**Casc4 (Protein Casc4) in Rattus norvegicus**

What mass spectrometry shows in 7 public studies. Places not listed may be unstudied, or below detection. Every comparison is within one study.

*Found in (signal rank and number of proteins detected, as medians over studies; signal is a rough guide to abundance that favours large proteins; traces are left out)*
  neurointermediate lobe of pituitary | no. 2200 of 7800 (1 study)
  R28 cells | no. 1700 of 4200 (1 study)
  oligodendrocyte precursor cells | no. 1900 of 3400 (1 study)
  PC12 cells | no. 2200 of 3600 (1 study)
  heart primordium | no. 3700 of 7200 (1 study)
  primitive heart tube | no. 3800 of 7100 (1 study)

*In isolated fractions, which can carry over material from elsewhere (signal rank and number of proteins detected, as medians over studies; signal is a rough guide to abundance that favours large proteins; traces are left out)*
  L6 myoblasts, membranes | no. 250 of 6200 (1 study)

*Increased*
  Tbx18 transduction vs GFP transduction [neonatal rat ventricular myocytes in culture]: 1.4-fold (n=5)

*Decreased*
  1 day of differentiation vs undifferentiated myoblasts [membrane-enriched fraction of rat L6 myoblast cell line differentiated into myotubes]: 1.3-fold (n=3)
  3 days of differentiation vs undifferentiated myoblasts [membrane-enriched fraction of rat L6 myoblast cell line differentiated into myotubes]: 2.5-fold (n=3)
  7-day myotubes vs undifferentiated myoblasts [membrane-enriched fraction of rat L6 myoblast cell line differentiated into myotubes]: 4.4-fold (n=3)